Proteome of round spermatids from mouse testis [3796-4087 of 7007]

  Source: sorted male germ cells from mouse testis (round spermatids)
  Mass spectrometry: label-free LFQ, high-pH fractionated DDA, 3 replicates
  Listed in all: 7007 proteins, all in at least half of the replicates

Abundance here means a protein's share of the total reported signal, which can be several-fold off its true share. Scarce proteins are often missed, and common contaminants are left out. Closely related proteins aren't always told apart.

UDP-N-acetylglucosamine--peptide N-acetylglucosaminyltransferase 110 kDa subunit (Ogt): 15 ppm; Serine/threonine-protein kinase B-raf (Braf): 15 ppm; HAUS augmin-like complex subunit 5 (Haus5): 15 ppm; WW domain-containing adapter protein with coiled-coil (Wac): 15 ppm; Large ribosomal subunit protein bL17m (Mrpl17): 15 ppm; E3 ubiquitin-protein ligase ZNRF2 (Znrf2): 15 ppm; Exosome complex component RRP45 (Exosc9): 15 ppm; Migration and invasion enhancer 1 (Mien1): 15 ppm; Something about silencing protein 10 (Utp3): 15 ppm; Phosphatidylserine synthase 2 (Ptdss2): 15 ppm; DNA fragmentation factor subunit alpha (Dffa): 15 ppm; Cilia- and flagella-associated protein 61 (Cfap61): 15 ppm; Structural maintenance of chromosomes protein 1A (Smc1a): 15 ppm; Large ribosomal subunit protein mL64 (Gadd45gip1): 15 ppm; Alpha-adducin (Add1): 15 ppm; ERI1 exoribonuclease 3 (Eri3): 15 ppm; TBC1 domain family member 20 (Tbc1d20): 15 ppm; Protein CASP (Cux1): 15 ppm; E3 ubiquitin-protein ligase TM129 (Tmem129): 15 ppm; Ribosome biogenesis regulatory protein homolog (Rrs1): 15 ppm; Protein O-mannosyl-transferase TMEM260 (Tmem260): 15 ppm; Lariat debranching enzyme (Dbr1): 14 ppm; Nik-related protein kinase (Nrk): 14 ppm; Large ribosomal subunit protein mL49 (Mrpl49): 14 ppm; Lysine-specific demethylase 2A (Kdm2a): 14 ppm; Striatin-interacting protein 1 (Strip1): 14 ppm; Beclin-1 (Becn1): 14 ppm.
Gamma-adducin (Add3): 14 ppm; Large ribosomal subunit protein bL9m (Mrpl9): 14 ppm; E3 ubiquitin-protein ligase ZFP91 (Zfp91): 14 ppm; Transcriptional regulator ERG (Erg): 14 ppm; MAP kinase-activating death domain protein (Madd): 14 ppm; 2-hydroxyacyl-CoA lyase 1 (Hacl1): 14 ppm; Protein LSM14 homolog A (Lsm14a): 14 ppm; Constitutive coactivator of PPAR-gamma-like protein 1 (FAM120A): 14 ppm; Gametocyte-specific factor 1-like (Gtsf1l): 14 ppm; Carboxypeptidase Q (Cpq): 14 ppm; Centriolar satellite-associated tubulin polyglutamylase complex regulator 1 (Cstpp1): 14 ppm; Protein transport protein Sec61 subunit gamma (Sec61g): 14 ppm; Delta(3,5)-Delta(2,4)-dienoyl-CoA isomerase, mitochondrial (Ech1): 14 ppm; Serine/threonine-protein kinase PLK1 (Plk1): 14 ppm; Uncharacterized protein C19orf47 homolog (Q8R3Y5): 14 ppm; NKAP-like protein (Nkapl): 14 ppm; A-kinase anchor protein SPHKAP (Sphkap): 14 ppm; Myeloid leukemia factor 2 (Mlf2): 14 ppm; Glycogen synthase kinase-3 beta (Gsk3b): 14 ppm; Sperm acrosome-associated protein 9 (Spaca9): 14 ppm; Mediator of RNA polymerase II transcription subunit 16 (Med16): 14 ppm; High mobility group protein 20A (Hmg20a): 14 ppm; Histone-lysine N-methyltransferase SETD2 (Setd2): 14 ppm; Cilia- and flagella-associated protein 54 (Cfap54): 14 ppm; Lipoamide acyltransferase component of branched-chain alpha-keto acid dehydrogenase complex, mitochondrial (Dbt): 14 ppm; WASH complex subunit 2 (Washc2): 14 ppm; Protein C10 (Grcc10): 14 ppm.
Ezrin (Ezr): 14 ppm; Enolase 4 (Eno4): 14 ppm; Synaptosomal-associated protein 23 (Snap23): 14 ppm; GATOR1 complex protein DEPDC5 (Depdc5): 14 ppm; V-type proton ATPase 116 kDa subunit a 1 (Atp6v0a1): 14 ppm; Beta-enolase (Eno3): 14 ppm; ATP synthase F(0) complex subunit e, mitochondrial (Atp5me): 14 ppm; WD repeat-containing protein 3 (Wdr3): 14 ppm; Origin recognition complex subunit 6 (Orc6): 14 ppm; Glutathione S-transferase omega-1 (Gsto1): 14 ppm; Ectonucleoside triphosphate diphosphohydrolase 5 (Entpd5): 14 ppm; Heat shock factor 2-binding protein (Hsf2bp): 14 ppm; Protein SCO2 homolog, mitochondrial (Sco2): 14 ppm; RNA polymerase II elongation factor ELL (Ell): 14 ppm; PRA1 family protein 3 (Arl6ip5): 14 ppm; Mediator of RNA polymerase II transcription subunit 10 (Med10): 14 ppm; Succinate dehydrogenase assembly factor 4, mitochondrial (Sdhaf4): 14 ppm; GAS2-like protein 1 (Gas2l1): 14 ppm; Small VCP/p97-interacting protein (Svip): 14 ppm, found in 2 of 3; Kinetochore protein Nuf2 (Nuf2): 14 ppm; Protein FAM187B (Fam187b): 14 ppm; Mitochondrial import receptor subunit TOM5 homolog (Tomm5): 14 ppm; Transmembrane protein 222 (Tmem222): 14 ppm; IQ motif and ankyrin repeat domain-containing protein 1 (Iqank1): 14 ppm; Protein phosphatase EYA3 (Eya3): 14 ppm; General transcription factor 3C polypeptide 5 (Gtf3c5): 14 ppm; Alpha-ketoglutarate-dependent dioxygenase alkB homolog 3 (Alkbh3): 14 ppm.
Medium-chain acyl-CoA ligase ACSF2, mitochondrial (Acsf2): 14 ppm; Dual specificity mitogen-activated protein kinase kinase 7 (Map2k7): 14 ppm; Arginine/serine-rich protein PNISR (Pnisr): 14 ppm; Cytosolic endo-beta-N-acetylglucosaminidase (Engase): 14 ppm; Transmembrane protein 120A (Tmem120a): 14 ppm; Tyrosine--tRNA ligase, mitochondrial (Yars2): 14 ppm; Enoyl-CoA hydratase domain-containing protein 2, mitochondrial (Echdc2): 14 ppm; Vacuolar protein sorting-associated protein 33A (Vps33a): 14 ppm; DnaJ homolog subfamily C member 15 (Dnajc15): 14 ppm; Protein-tyrosine sulfotransferase 1 (Tpst1): 14 ppm; Nucleolar and spindle-associated protein 1 (Nusap1): 14 ppm; Meiotic nuclear division protein 1 homolog (Mnd1): 14 ppm; Transmembrane protein 128 (Tmem128): 14 ppm; Serine protease 42 (Prss42): 14 ppm; Protein KASH5 (Kash5): 14 ppm; Disks large homolog 1 (Dlg1): 14 ppm; E3 ubiquitin-protein ligase TRIM41 (Trim41): 14 ppm; Heterogeneous nuclear ribonucleoprotein H2 (Hnrnph2): 14 ppm; Syntaxin-binding protein 5 (Stxbp5): 14 ppm; Large ribosomal subunit protein mL38 (Mrpl38): 14 ppm; Sorting nexin-14 (Snx14): 14 ppm; Oxygen-dependent coproporphyrinogen-III oxidase, mitochondrial (Cpox): 14 ppm; DNA replication complex GINS protein PSF1 (Gins1): 14 ppm; Selenocysteine lyase (Scly): 14 ppm; NAD kinase 2, mitochondrial (Nadk2): 14 ppm; Cyclin-dependent kinase 4 inhibitor D (Cdkn2d): 14 ppm; Splicing factor ESS-2 homolog (Ess2): 14 ppm.
Origin recognition complex subunit 3 (Orc3): 14 ppm; Zinc finger matrin-type protein 2 (Zmat2): 14 ppm; Cytoplasmic tRNA 2-thiolation protein 2 (Ctu2): 14 ppm; Ribonuclease T2-B (Rnaset2b/Rnaset2a): 14 ppm; Kinetochore-associated protein NSL1 homolog (Nsl1): 14 ppm; GPN-loop GTPase 1 (Gpn1): 14 ppm; E3 ubiquitin-protein ligase TRIM11 (Trim11): 14 ppm; Biorientation of chromosomes in cell division protein 1 (Bod1): 14 ppm; ATP synthase mitochondrial F1 complex assembly factor 1 (Atpaf1): 14 ppm; DnaJ homolog subfamily B member 12 (Dnajb12): 14 ppm; NF-kappa-B inhibitor-interacting Ras-like protein 2 (Nkiras2): 14 ppm; ATP-binding cassette sub-family D member 1 (Abcd1): 13 ppm; Ubiquitin carboxyl-terminal hydrolase 10 (Usp10): 13 ppm; E3 ubiquitin-protein ligase RNF6 (Rnf6): 13 ppm; C-Jun-amino-terminal kinase-interacting protein 3 (Mapk8ip3): 13 ppm; Mitochondrial cardiolipin hydrolase (Pld6): 13 ppm; G patch domain-containing protein 11 (Gpatch11): 13 ppm; Serine-protein kinase ATM (Atm): 13 ppm; DNA-directed RNA polymerase II subunit GRINL1A (Polr2m): 13 ppm; WASH complex subunit 3 (Washc3): 13 ppm; Chromodomain-helicase-DNA-binding protein 1 (Chd1): 13 ppm; Large ribosomal subunit protein mL40 (Mrpl40): 13 ppm; Coiled-coil domain-containing protein 87 (Ccdc87): 13 ppm; Tubulin polyglutamylase TTLL5 (Ttll5): 13 ppm; Extracellular matrix protein 1 (Ecm1): 13 ppm; S-methyl-5'-thioadenosine phosphorylase (Mtap): 13 ppm; Zinc finger protein 512 (Znf512): 13 ppm.
Hydroxyacyl-coenzyme A dehydrogenase, mitochondrial (Hadh): 13 ppm; U3 small nucleolar RNA-associated protein 15 homolog (Utp15): 13 ppm; Fibronectin type-III domain-containing protein 3A (Fndc3a): 13 ppm; Anaphase-promoting complex subunit 5 (Anapc5): 13 ppm; RWD domain-containing protein 1 (Rwdd1): 13 ppm; Methylmalonyl-CoA mutase, mitochondrial (Mmut): 13 ppm; Coronin-7 (Coro7): 13 ppm; EH domain-binding protein 1-like protein 1 (Ehbp1l1): 13 ppm; Pyridoxal kinase (Pdxk): 13 ppm; Anaphase-promoting complex subunit 2 (Anapc2): 13 ppm; Transmembrane protein 191 (Tmem191): 13 ppm; Leucine-rich repeat and coiled-coil domain-containing protein 1 (Lrrcc1): 13 ppm; Guanine nucleotide-binding protein G(I)/G(S)/G(O) subunit gamma-12 (Gng12): 13 ppm; Probable JmjC domain-containing histone demethylation protein 2C (Jmjd1c): 13 ppm; Vesicle transport protein SFT2C (Sft2d3): 13 ppm; Ethanolamine kinase 1 (Etnk1): 13 ppm; mRNA (2'-O-methyladenosine-N(6)-)-methyltransferase (Pcif1): 13 ppm; NADH-cytochrome b5 reductase 2 (Cyb5r2): 13 ppm; Plexin-B2 (Plxnb2): 13 ppm; Protein phosphatase 1 regulatory subunit 14B (Ppp1r14b): 13 ppm; Ribosome-releasing factor 2, mitochondrial (Gfm2): 13 ppm; ATPase family AAA domain-containing protein 5 (Atad5): 13 ppm; UPF0235 protein C15orf40 homolog (Q9CRC3): 13 ppm; Palmitoyl-protein thioesterase 1 (Ppt1): 13 ppm; Protein FAM24A (Fam24a): 13 ppm; Isovaleryl-CoA dehydrogenase, mitochondrial (Ivd): 13 ppm; Transmembrane anterior posterior transformation protein 1 (Tapt1): 13 ppm.
Tyrosine-protein phosphatase non-receptor type 11 (Ptpn11): 13 ppm; Uncharacterized protein C15orf39 homolog (Q3TEI4): 13 ppm; Phosphatidylinositol 4-kinase type 2-alpha (Pi4k2a): 13 ppm; U3 small nucleolar ribonucleoprotein protein IMP4 (Imp4): 13 ppm; Exocyst complex component 6B (Exoc6b): 13 ppm; Immunity-related GTPase family M protein 1 (Irgm1): 13 ppm; UPF0489 protein C5orf22 homolog (Q8BGC1): 13 ppm; Islet cell autoantigen 1-like protein (Ica1l): 13 ppm; DNA excision repair protein ERCC-8 (Ercc8): 13 ppm; Desmin (Des): 13 ppm; Glycerol-3-phosphate dehydrogenase, mitochondrial (Gpd2): 13 ppm; [Pyruvate dehydrogenase [acetyl-transferring]]-phosphatase 1, mitochondrial (Pdp1): 13 ppm; Cell division cycle-associated protein 3 (Cdca3): 13 ppm; Type 1 phosphatidylinositol 4,5-bisphosphate 4-phosphatase (Pip4p1): 13 ppm; Paired amphipathic helix protein Sin3b (Sin3b): 13 ppm; Serine hydrolase BPHL (Bphl): 13 ppm; Large ribosomal subunit protein mL44 (Mrpl44): 13 ppm; E3 ubiquitin-protein ligase CCNB1IP1 (Ccnb1ip1): 13 ppm; F-box only protein 38 (Fbxo38): 13 ppm; Large ribosomal subunit protein uL22m (Mrpl22): 13 ppm; U6 snRNA-associated Sm-like protein LSm1 (Lsm1): 13 ppm; LIM domain kinase 2 (Limk2): 13 ppm; ATPase WRNIP1 (Wrnip1): 13 ppm; Sorting nexin-12 (Snx12): 13 ppm; DDRGK domain-containing protein 1 (Ddrgk1): 13 ppm; BPTF-associated chromatin complex component 1 (Bacc1): 13 ppm; Acyl-CoA-binding domain-containing protein 5 (Acbd5): 13 ppm.
Protein diaphanous homolog 3 (Diaph3): 13 ppm; Mitochondrial import inner membrane translocase subunit Tim10 B (Timm10b): 13 ppm; E3 ubiquitin-protein ligase ZNF598 (Znf598): 13 ppm; Transmembrane protein 43 (Tmem43): 13 ppm; Annexin A5 (Anxa5): 13 ppm; MOB-like protein phocein (Mob4): 13 ppm; AF4/FMR2 family member 4 (Aff4): 13 ppm; Unconventional myosin-VI (Myo6): 13 ppm; Ubiquitin-conjugating enzyme E2 T (Ube2t): 13 ppm; Signal peptide peptidase (Hm13): 13 ppm; Nucleoporin NUP42 (Nup42): 13 ppm; NEDD4-binding protein 1 (N4bp1): 13 ppm; Vacuolar ATPase assembly protein VMA12 (Vma12): 13 ppm; Ubiquitin thioesterase otulin (Otulin): 13 ppm; Rab5 GDP/GTP exchange factor (Rabgef1): 13 ppm; Nicotinamide/nicotinic acid mononucleotide adenylyltransferase 1 (Nmnat1): 13 ppm; Four and a half LIM domains protein 1 (Fhl1): 13 ppm; Zinc finger CW-type PWWP domain protein 1 (Zcwpw1): 13 ppm; Protein DOP1B (Dop1b): 13 ppm; Interferon-stimulated 20 kDa exonuclease-like 2 (Isg20l2): 13 ppm; Peptidyl-prolyl cis-trans isomerase NIMA-interacting 4 (Pin4): 12 ppm; Ankyrin repeat and SAM domain-containing protein 1A (Anks1a): 12 ppm; Serine/threonine-protein kinase tousled-like 1 (Tlk1): 12 ppm; Transmembrane emp24 domain-containing protein 5 (Tmed5): 12 ppm; Spermatogenesis-associated protein 17 (Spata17): 12 ppm; Histone-lysine N-methyltransferase SMYD3 (Smyd3): 12 ppm; DNA repair protein SWI5 homolog (Swi5): 12 ppm.
HORMA domain-containing protein 2 (Hormad2): 12 ppm; Complex I assembly factor TIMMDC1, mitochondrial (Timmdc1): 12 ppm; Alpha-ketoglutarate-dependent dioxygenase FTO (Fto): 12 ppm; DNA-directed RNA polymerase III subunit RPC4 (Polr3d): 12 ppm; Small ribosomal subunit protein uS14m (Mrps14): 12 ppm; TBC1 domain family member 13 (Tbc1d13): 12 ppm; Uncharacterized protein FLJ45252 homolog (Q6PIU9): 12 ppm; Myomegalin (Pde4dip): 12 ppm; Myosin-14 (Myh14): 12 ppm; Protein YIPF4 (Yipf4): 12 ppm; tRNA (guanine(10)-N(2))-methyltransferase TRMT11 (Trmt11): 12 ppm; Mitochondrial import inner membrane translocase subunit Tim17-B (Timm17b): 12 ppm; BRISC complex subunit Abraxas 2 (Abraxas2): 12 ppm; Mitochondrial 2-oxodicarboxylate carrier (Slc25a21): 12 ppm; Chloride intracellular channel protein 1 (Clic1): 12 ppm; 6-phosphofructo-2-kinase/fructose-2,6-bisphosphatase 4 (Pfkfb4): 12 ppm; Spermine synthase (Sms): 12 ppm; U4/U6.U5 small nuclear ribonucleoprotein 27 kDa protein (Snrnp27): 12 ppm; Protein phosphatase 1 regulatory subunit 37 (Ppp1r37): 12 ppm; GDP-fucose protein O-fucosyltransferase 2 (Pofut2): 12 ppm; Leucine-zipper-like transcriptional regulator 1 (Lztr1): 12 ppm; Probable ATP-dependent RNA helicase DDX52 (Ddx52): 12 ppm; Presenilin-associated rhomboid-like protein, mitochondrial (Parl): 12 ppm; Spermatogenesis-associated protein 31F1D (Spata31f1d/Spata31f1c/Spata31f1b): 12 ppm; tRNA-queuosine alpha-mannosyltransferase (Gtdc1): 12 ppm; Cytochrome c oxidase subunit 6A1, mitochondrial (Cox6a1): 12 ppm; Ligand-dependent nuclear receptor-interacting factor 1 (Lrif1): 12 ppm.
Metallothionein-1 (Mt1): 12 ppm; H/ACA ribonucleoprotein complex subunit 3 (Nop10): 12 ppm; Transmembrane protein 247 (Tmem247): 12 ppm; Protein MMS22-like (Mms22l): 12 ppm; Protein Aster-B (Gramd1b): 12 ppm; Origin recognition complex subunit 5 (Orc5): 12 ppm; Ligand-dependent nuclear receptor corepressor-like protein (Lcorl): 12 ppm; Protein FAM13B (Fam13b): 12 ppm; Ribosomal protein eL22-like 1 (Rpl22l1): 12 ppm; POC1 centriolar protein homolog A (Poc1a): 12 ppm; HMG box transcription factor BBX (Bbx): 12 ppm; Inhibitor of growth protein 4 (Ing4): 12 ppm; High mobility group protein B4 (Hmgb4): 12 ppm; Nucleolar transcription factor 1 (Ubtf): 12 ppm; Cholesterol 24-hydroxylase (Cyp46a1): 12 ppm; Protein timeless homolog (Timeless): 12 ppm; Sideroflexin-3 (Sfxn3): 12 ppm; EF-hand calcium-binding domain-containing protein 10 (Efcab10): 12 ppm; Zinc finger protein GLIS3 (Glis3): 12 ppm; Cilia- and flagella-associated protein 44 (Cfap44): 12 ppm; Prenylcysteine oxidase 1 (Pcyox1): 12 ppm; F-box only protein 33 (Fbxo33): 12 ppm; GRB2-associated-binding protein 2 (Gab2): 12 ppm; Ubiquitin-like modifier-activating enzyme 5 (Uba5): 12 ppm; Hydroxymethylglutaryl-CoA lyase, mitochondrial (Hmgcl): 12 ppm; GA-binding protein subunit beta-1 (Gabpb1): 12 ppm; Cyclin-dependent kinase 5 (Cdk5): 12 ppm.
Transmembrane protein 177 (Tmem177): 12 ppm; Coiled-coil domain-containing protein 86 (Ccdc86): 12 ppm; Dynein axonemal light chain 1 (Dnal1): 12 ppm; Density-regulated protein (Denr): 12 ppm; Integrator complex subunit 11 (Ints11): 12 ppm; Enoyl-CoA delta isomerase 2 (Eci2): 12 ppm; Inositol hexakisphosphate and diphosphoinositol-pentakisphosphate kinase 2 (Ppip5k2): 12 ppm; Collagen alpha-1(II) chain (Col2a1): 12 ppm; PRKC apoptosis WT1 regulator protein (Pawr): 12 ppm; Cilia- and flagella-associated protein 119 (Cfap119): 12 ppm; Tectonin beta-propeller repeat-containing protein 1 (Tecpr1): 12 ppm; Alpha-1,6-mannosyl-glycoprotein 2-beta-N-acetylglucosaminyltransferase (Mgat2): 12 ppm; Sperm acrosome-associated protein 5 (Spaca5): 12 ppm; Protein BRICK1 (Brk1): 12 ppm; RING1 and YY1-binding protein (Rybp): 12 ppm; BLOC-1-related complex subunit 6 (Borcs6): 12 ppm; Ankyrin and armadillo repeat-containing protein (Ankar): 12 ppm; Splicing regulator SDE2 (Sde2): 12 ppm; Mitochondrial inner membrane protease subunit 2 (Immp2l): 12 ppm; TNF receptor-associated factor 2 (Traf2): 12 ppm; Tyrosine-protein phosphatase non-receptor type 9 (Ptpn9): 12 ppm; Tubulin beta-3 chain (Tubb3): 12 ppm.